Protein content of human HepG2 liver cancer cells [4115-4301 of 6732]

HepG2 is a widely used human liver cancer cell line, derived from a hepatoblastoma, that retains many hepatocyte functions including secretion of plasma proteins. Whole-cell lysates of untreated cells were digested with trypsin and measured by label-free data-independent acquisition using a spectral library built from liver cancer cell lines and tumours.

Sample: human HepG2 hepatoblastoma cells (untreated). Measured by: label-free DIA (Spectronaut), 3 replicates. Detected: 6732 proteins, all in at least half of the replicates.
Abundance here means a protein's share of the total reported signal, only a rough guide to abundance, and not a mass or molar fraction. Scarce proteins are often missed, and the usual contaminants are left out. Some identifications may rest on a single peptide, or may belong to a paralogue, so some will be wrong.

| Rank | Gene | Name | Share (ppm) | Detected in |
| --- | --- | --- | --- | --- |
| 4115 | GEMIN4 | Gem-associated protein 4 | 21 | 3/3 |
| 4116 | TUT1 | Speckle targeted PIP5K1A-regulated poly(A) polymerase | 21 | 3/3 |
| 4117 | SUOX | Sulfite oxidase, mitochondrial | 21 | 3/3 |
| 4118 | ARFIP1 | Arfaptin-1 | 21 | 3/3 |
| 4119 | PALM | Paralemmin-1 | 21 | 3/3 |
| 4120 | COQ3 | Ubiquinone biosynthesis O-methyltransferase, mitochondrial | 21 | 3/3 |
| 4121 | YTHDC2 | 3'-5' RNA helicase YTHDC2 | 21 | 3/3 |
| 4122 | NDUFAF5 | Arginine-hydroxylase NDUFAF5, mitochondrial | 21 | 3/3 |
| 4123 | ITM2C | Integral membrane protein 2C | 21 | 3/3 |
| 4124 | PIK3R4 | Phosphoinositide 3-kinase regulatory subunit 4 | 21 | 3/3 |
| 4125 | SCAMP4 | Secretory carrier-associated membrane protein 4 | 21 | 3/3 |
| 4126 | WASHC2C | WASH complex subunit 2C | 21 | 3/3 |
| 4127 | LYRM7 | Complex III assembly factor LYRM7 | 21 | 3/3 |
| 4128 | TCP11L1 | T-complex protein 11-like protein 1 | 21 | 2/3 |
| 4129 | PLPP6 | Polyisoprenoid diphosphate/phosphate phosphohydrolase PLPP6 | 21 | 3/3 |
| 4130 | SMARCAL1 | SWI/SNF-related matrix-associated actin-dependent regulator of chromatin subfamily A-like protein 1 | 21 | 3/3 |
| 4131 | GM2A | Ganglioside GM2 activator | 21 | 3/3 |
| 4132 | ELF2 | ETS-related transcription factor Elf-2 | 21 | 3/3 |
| 4133 | UBE2R2 | Ubiquitin-conjugating enzyme E2 R2 | 21 | 3/3 |
| 4134 | CRYM | Ketimine reductase mu-crystallin | 21 | 3/3 |
| 4135 | CDC27 | Cell division cycle protein 27 homolog | 21 | 3/3 |
| 4136 | MARK3 | MAP/microtubule affinity-regulating kinase 3 | 21 | 3/3 |
| 4137 | UBTD1 | Ubiquitin domain-containing protein 1 | 21 | 3/3 |
| 4138 | ST3GAL1 | CMP-N-acetylneuraminate-beta-galactosamide-alpha-2,3-sialyltransferase 1 | 21 | 3/3 |
| 4139 | TRIP13 | Pachytene checkpoint protein 2 homolog | 21 | 3/3 |
| 4140 | KCTD14 | BTB/POZ domain-containing protein KCTD14 | 21 | 3/3 |
| 4141 | NUDT16 | U8 snoRNA-decapping enzyme | 21 | 3/3 |
| 4142 | NEK9 | Serine/threonine-protein kinase Nek9 | 21 | 3/3 |
| 4143 | POLD3 | DNA polymerase delta subunit 3 | 21 | 3/3 |
| 4144 | MED20 | Mediator of RNA polymerase II transcription subunit 20 | 21 | 3/3 |
| 4145 | EXOC4 | Exocyst complex component 4 | 21 | 3/3 |
| 4146 | AKT1S1 | Proline-rich AKT1 substrate 1 | 21 | 3/3 |
| 4147 | BAG4 | BAG family molecular chaperone regulator 4 | 21 | 3/3 |
| 4148 | TAF11 | Transcription initiation factor TFIID subunit 11 | 21 | 3/3 |
| 4149 | AVL9 | Late secretory pathway protein AVL9 homolog | 21 | 3/3 |
| 4150 | KMT2D | Histone-lysine N-methyltransferase 2D | 21 | 3/3 |
| 4151 | TBC1D20 | TBC1 domain family member 20 | 21 | 3/3 |
| 4152 | MINK1 | Misshapen-like kinase 1 | 21 | 3/3 |
| 4153 | HECTD1 | E3 ubiquitin-protein ligase HECTD1 | 21 | 3/3 |
| 4154 | CLCN7 | H(+)/Cl(-) exchange transporter 7 | 21 | 3/3 |
| 4155 | NT5C3A | Cytosolic 5'-nucleotidase 3A | 21 | 3/3 |
| 4156 | ISCA2 | Iron-sulfur cluster assembly 2 homolog, mitochondrial | 21 | 3/3 |
| 4157 | ATM | Serine-protein kinase ATM | 21 | 3/3 |
| 4158 | WDHD1 | WD repeat and HMG-box DNA-binding protein 1 | 21 | 3/3 |
| 4159 | UNC119B | Protein unc-119 homolog B | 21 | 3/3 |
| 4160 | NUDT19 | Acyl-coenzyme A diphosphatase NUDT19 | 21 | 3/3 |
| 4161 | NT5C | 5'(3')-deoxyribonucleotidase, cytosolic type | 21 | 3/3 |
| 4162 | PPP2R5D | Serine/threonine-protein phosphatase 2A 56 kDa regulatory subunit delta isoform | 21 | 3/3 |
| 4163 | PARVA | Alpha-parvin | 21 | 3/3 |
| 4164 | CERK | Ceramide kinase | 21 | 3/3 |
| 4165 | DDX54 | ATP-dependent RNA helicase DDX54 | 21 | 3/3 |
| 4166 | RFC1 | Replication factor C subunit 1 | 21 | 3/3 |
| 4167 | LTN1 | E3 ubiquitin-protein ligase listerin | 21 | 3/3 |
| 4168 | CYTH1 | Cytohesin-1 | 21 | 3/3 |
| 4169 | GTF2H4 | General transcription factor IIH subunit 4 | 21 | 3/3 |
| 4170 | ZFAND2B | AN1-type zinc finger protein 2B | 20 | 3/3 |
| 4171 | NAA20 | N-alpha-acetyltransferase 20 | 20 | 3/3 |
| 4172 | COQ6 | Ubiquinone biosynthesis monooxygenase COQ6, mitochondrial | 20 | 3/3 |
| 4173 | ANKRD46 | Ankyrin repeat domain-containing protein 46 | 20 | 3/3 |
| 4174 | TBC1D10B | TBC1 domain family member 10B | 20 | 3/3 |
| 4175 | RPP25L | Ribonuclease P protein subunit p25-like protein | 20 | 3/3 |
| 4176 | LRRC41 | Leucine-rich repeat-containing protein 41 | 20 | 3/3 |
| 4177 | TRMT5 | tRNA (guanine(37)-N(1))-methyltransferase | 20 | 3/3 |
| 4178 | ARIH1 | E3 ubiquitin-protein ligase ARIH1 | 20 | 3/3 |
| 4179 | RBPJ | Recombining binding protein suppressor of hairless | 20 | 3/3 |
| 4180 | AP1AR | AP-1 complex-associated regulatory protein | 20 | 3/3 |
| 4181 | BTAF1 | TATA-binding protein-associated factor 172 | 20 | 3/3 |
| 4182 | ATP2B3 | Plasma membrane calcium-transporting ATPase 3 | 20 | 3/3 |
| 4183 | UGT2B7 | UDP-glucuronosyltransferase 2B7 | 20 | 3/3 |
| 4184 | POLR3E | DNA-directed RNA polymerase III subunit RPC5 | 20 | 3/3 |
| 4185 | EAF1 | ELL-associated factor 1 | 20 | 3/3 |
| 4186 | POLB | DNA polymerase beta | 20 | 3/3 |
| 4187 | ORC5 | Origin recognition complex subunit 5 | 20 | 3/3 |
| 4188 | SH3BGRL2 | SH3 domain-binding glutamic acid-rich-like protein 2 | 20 | 3/3 |
| 4189 | PPIL2 | RING-type E3 ubiquitin-protein ligase PPIL2 | 20 | 3/3 |
| 4190 | SEZ6L2 | Seizure 6-like protein 2 | 20 | 3/3 |
| 4191 | OSBPL10 | Oxysterol-binding protein-related protein 10 | 20 | 3/3 |
| 4192 | RRM2B | Ribonucleoside-diphosphate reductase subunit M2 B | 20 | 3/3 |
| 4193 | ETFDH | Electron transfer flavoprotein-ubiquinone oxidoreductase, mitochondrial | 20 | 3/3 |
| 4194 | CDCA5 | Sororin | 20 | 3/3 |
| 4195 | AKAP12 | A-kinase anchor protein 12 | 20 | 3/3 |
| 4196 | NSMCE1 | Non-structural maintenance of chromosomes element 1 homolog | 20 | 3/3 |
| 4197 | DCUN1D5 | DCN1-like protein 5 | 20 | 3/3 |
| 4198 | STX8 | Syntaxin-8 | 20 | 3/3 |
| 4199 | EXOG | Nuclease EXOG, mitochondrial | 20 | 3/3 |
| 4200 | PUS7L | Pseudouridylate synthase PUS7L | 20 | 3/3 |
| 4201 | YIF1B | Protein YIF1B | 20 | 3/3 |
| 4202 | VPS51 | Vacuolar protein sorting-associated protein 51 homolog | 20 | 3/3 |
| 4203 | DDX20 | Probable ATP-dependent RNA helicase DDX20 | 20 | 3/3 |
| 4204 | REPS1 | RalBP1-associated Eps domain-containing protein 1 | 20 | 3/3 |
| 4205 | TMEM132A | Transmembrane protein 132A | 20 | 3/3 |
| 4206 | SCYL2 | SCY1-like protein 2 | 20 | 3/3 |
| 4207 | ZNF740 | Zinc finger protein 740 | 20 | 3/3 |
| 4208 | DPP9 | Dipeptidyl peptidase 9 | 20 | 3/3 |
| 4209 | L1CAM | Neural cell adhesion molecule L1 | 20 | 3/3 |
| 4210 | AKT2 | RAC-beta serine/threonine-protein kinase | 20 | 3/3 |
| 4211 | C17orf75 | Protein Njmu-R1 | 20 | 3/3 |
| 4212 | C4B | Complement C4-B | 20 | 3/3 |
| 4213 | AASDHPPT | L-aminoadipate-semialdehyde dehydrogenase-phosphopantetheinyl transferase | 20 | 3/3 |
| 4214 | CD151 | CD151 antigen | 20 | 3/3 |
| 4215 | CCZ1B/CCZ1 | Vacuolar fusion protein CCZ1 homolog B | 20 | 3/3 |
| 4216 | AGPS | Alkyldihydroxyacetonephosphate synthase, peroxisomal | 20 | 3/3 |
| 4217 | BCAP31 | B-cell receptor-associated protein 31 | 20 | 3/3 |
| 4218 | ENDOD1 | Endonuclease domain-containing 1 protein | 20 | 3/3 |
| 4219 | CDK17 | Cyclin-dependent kinase 17 | 20 | 2/3 |
| 4220 | XPNPEP3 | Xaa-Pro aminopeptidase 3 | 20 | 3/3 |
| 4221 | CMTM6 | CKLF-like MARVEL transmembrane domain-containing protein 6 | 20 | 3/3 |
| 4222 | SLC35B1 | Solute carrier family 35 member B1 | 20 | 3/3 |
| 4223 | MED1 | Mediator of RNA polymerase II transcription subunit 1 | 20 | 3/3 |
| 4224 | HSF1 | Heat shock factor protein 1 | 20 | 3/3 |
| 4225 | RIDA | 2-iminobutanoate/2-iminopropanoate deaminase | 20 | 3/3 |
| 4226 | GSK3B | Glycogen synthase kinase-3 beta | 20 | 3/3 |
| 4227 | PPFIBP1 | Liprin-beta-1 | 20 | 3/3 |
| 4228 | UGT2B10 | UDP-glucuronosyltransferase 2B10 | 20 | 3/3 |
| 4229 | DNM3 | Dynamin-3 | 20 | 3/3 |
| 4230 | MIER1 | Mesoderm induction early response protein 1 | 20 | 3/3 |
| 4231 | DAXX | Death domain-associated protein 6 | 20 | 3/3 |
| 4232 | UBQLN2 | Ubiquilin-2 | 20 | 3/3 |
| 4233 | METTL9 | Protein-L-histidine N-pros-methyltransferase | 20 | 3/3 |
| 4234 | BCAT1 | Branched-chain-amino-acid aminotransferase, cytosolic | 20 | 3/3 |
| 4235 | AMBRA1 | Activating molecule in BECN1-regulated autophagy protein 1 | 20 | 3/3 |
| 4236 | MYO6 | Unconventional myosin-VI | 20 | 3/3 |
| 4237 | ZNF830 | Zinc finger protein 830 | 20 | 3/3 |
| 4238 | TNC | Tenascin | 20 | 3/3 |
| 4239 | TRAF2 | TNF receptor-associated factor 2 | 20 | 3/3 |
| 4240 | USP47 | Ubiquitin carboxyl-terminal hydrolase 47 | 20 | 3/3 |
| 4241 | CNOT3 | CCR4-NOT transcription complex subunit 3 | 20 | 3/3 |
| 4242 | MAF1 | Repressor of RNA polymerase III transcription MAF1 homolog | 20 | 3/3 |
| 4243 | SEC24B | Protein transport protein Sec24B | 20 | 3/3 |
| 4244 | EED | Polycomb protein EED | 20 | 3/3 |
| 4245 | URI1 | Unconventional prefoldin RPB5 interactor 1 | 20 | 3/3 |
| 4246 | WASH3P/WASH2P | Putative WAS protein family homolog 3 | 20 | 3/3 |
| 4247 | SH3PXD2B | SH3 and PX domain-containing protein 2B | 20 | 3/3 |
| 4248 | STAG1 | Cohesin subunit SA-1 | 20 | 3/3 |
| 4249 | SYF2 | Pre-mRNA-splicing factor SYF2 | 20 | 3/3 |
| 4250 | AMACR | Alpha-methylacyl-CoA racemase | 20 | 3/3 |
| 4251 | UBL4A | Ubiquitin-like protein 4A | 20 | 3/3 |
| 4252 | OGA | Protein O-GlcNAcase | 20 | 3/3 |
| 4253 | ANKHD1 | Ankyrin repeat and KH domain-containing protein 1 | 20 | 3/3 |
| 4254 | PIGG | GPI ethanolamine phosphate transferase 2, catalytic subunit | 20 | 3/3 |
| 4255 | ISG20L2 | Interferon-stimulated 20 kDa exonuclease-like 2 | 20 | 3/3 |
| 4256 | CNOT9 | CCR4-NOT transcription complex subunit 9 | 20 | 3/3 |
| 4257 | SGTB | Small glutamine-rich tetratricopeptide repeat-containing protein beta | 20 | 3/3 |
| 4258 | NFATC2IP | NFATC2-interacting protein | 20 | 3/3 |
| 4259 | SUGCT | Succinyl-CoA:glutarate CoA-transferase | 19 | 3/3 |
| 4260 | GOLGA3 | Golgin subfamily A member 3 | 19 | 3/3 |
| 4261 | MON2 | Protein MON2 homolog | 19 | 3/3 |
| 4262 | MED4 | Mediator of RNA polymerase II transcription subunit 4 | 19 | 3/3 |
| 4263 | ACBD6 | Acyl-CoA-binding domain-containing protein 6 | 19 | 2/3 |
| 4264 | SLC10A7 | Sodium/bile acid cotransporter 7 | 19 | 3/3 |
| 4265 | DHPS | Deoxyhypusine synthase | 19 | 3/3 |
| 4266 | MRPS18C | Small ribosomal subunit protein bS18m | 19 | 3/3 |
| 4267 | ZHX2 | Zinc fingers and homeoboxes protein 2 | 19 | 3/3 |
| 4268 | RINT1 | RAD50-interacting protein 1 | 19 | 3/3 |
| 4269 | MRPL50 | Large ribosomal subunit protein mL50 | 19 | 3/3 |
| 4270 | USP3 | Ubiquitin carboxyl-terminal hydrolase 3 | 19 | 3/3 |
| 4271 | JPT1 | Jupiter microtubule associated homolog 1 | 19 | 3/3 |
| 4272 | AGFG1 | Arf-GAP domain and FG repeat-containing protein 1 | 19 | 3/3 |
| 4273 | NME3 | Nucleoside diphosphate kinase 3 | 19 | 3/3 |
| 4274 | TMEM222 | Transmembrane protein 222 | 19 | 3/3 |
| 4275 | TAF10 | Transcription initiation factor TFIID subunit 10 | 19 | 3/3 |
| 4276 | CHN2 | Beta-chimaerin | 19 | 3/3 |
| 4277 | NUDCD3 | NudC domain-containing protein 3 | 19 | 3/3 |
| 4278 | MECP2 | Methyl-CpG-binding protein 2 | 19 | 3/3 |
| 4279 | PURA | Transcriptional activator protein Pur-alpha | 19 | 3/3 |
| 4280 | NENF | Neudesin | 19 | 3/3 |
| 4281 | BLOC1S2 | Biogenesis of lysosome-related organelles complex 1 subunit 2 | 19 | 3/3 |
| 4282 | FASTKD1 | FAST kinase domain-containing protein 1, mitochondrial | 19 | 3/3 |
| 4283 | PHKG2 | Phosphorylase b kinase gamma catalytic chain, liver/testis isoform | 19 | 3/3 |
| 4284 | AP4B1 | AP-4 complex subunit beta-1 | 19 | 3/3 |
| 4285 | ATP6V1F | V-type proton ATPase subunit F | 19 | 3/3 |
| 4286 | FOXK2 | Forkhead box protein K2 | 19 | 3/3 |
| 4287 | GRAMD4 | GRAM domain-containing protein 4 | 19 | 3/3 |
| 4288 | CAAP1 | Caspase activity and apoptosis inhibitor 1 | 19 | 3/3 |
| 4289 | ALKBH2 | DNA oxidative demethylase ALKBH2 | 19 | 3/3 |
| 4290 | ZNF592 | Zinc finger protein 592 | 19 | 3/3 |
| 4291 | LSM7 | U6 snRNA-associated Sm-like protein LSm7 | 19 | 3/3 |
| 4292 | SPART | Spartin | 19 | 3/3 |
| 4293 | LRCH1 | Leucine-rich repeat and calponin homology domain-containing protein 1 | 19 | 3/3 |
| 4294 | NAA35 | N-alpha-acetyltransferase 35, NatC auxiliary subunit | 19 | 3/3 |
| 4295 | LGALS3 | Galectin-3 | 19 | 3/3 |
| 4296 | MAP1B | Microtubule-associated protein 1B | 19 | 3/3 |
| 4297 | MPV17L | Mpv17-like protein | 19 | 3/3 |
| 4298 | FAIM | Fas apoptotic inhibitory molecule 1 | 19 | 3/3 |
| 4299 | QRSL1 | Glutamyl-tRNA(Gln) amidotransferase subunit A, mitochondrial | 19 | 3/3 |
| 4300 | INTS9 | Integrator complex subunit 9 | 19 | 3/3 |
| 4301 | OSBPL8 | Oxysterol-binding protein-related protein 8 | 19 | 3/3 |